== RRP44A (Exosome complex exonuclease RRP44 homolog A) in Arabidopsis thaliana ==

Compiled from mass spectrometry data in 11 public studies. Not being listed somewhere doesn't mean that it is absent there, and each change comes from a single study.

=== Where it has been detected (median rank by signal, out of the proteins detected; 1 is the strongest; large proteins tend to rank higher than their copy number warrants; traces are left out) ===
seed  rank 1600 of 7800 (1 study)
cell suspension culture  rank 1600 of 4800 (1 study)
cultured cells  rank 1600 of 5100 (2 studies, 1100 to 2200)
seedling  rank 3000 of 5800 (3 studies, 2400 to 4000)
root  rank 4200 of 7800 (2 studies, 4000 to 4400)

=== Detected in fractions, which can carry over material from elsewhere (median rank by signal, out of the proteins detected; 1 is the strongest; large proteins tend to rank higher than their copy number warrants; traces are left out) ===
cell suspension culture, soluble fraction  rank 1400 of 6000 (1 study)

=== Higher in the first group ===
phosphate vs phosphate-starved — Arabidopsis thaliana suspension cell cultures — 1.5-fold (n=4)

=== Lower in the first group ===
carbon starvation vs control with carbon — Arabidopsis thaliana Col-0 plants — 1.6-fold (n=4)
nitrogen starvation vs control with nitrogen, in atg5 knockout — Arabidopsis thaliana plants — 52-fold (n=4)